# TG 25:1_18:1_18:1

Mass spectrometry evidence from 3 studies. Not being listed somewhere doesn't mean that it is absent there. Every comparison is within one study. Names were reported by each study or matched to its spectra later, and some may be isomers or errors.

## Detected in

skeletal muscle (Danio rerio)  1 study
superior frontal grey matter (Homo sapiens)  1 study
superior frontal white matter (Homo sapiens)  1 study
superior parietal grey matter (Homo sapiens)  1 study
superior parietal white matter (Homo sapiens)  1 study
MIA PaCa-2 cells (Homo sapiens)  1 study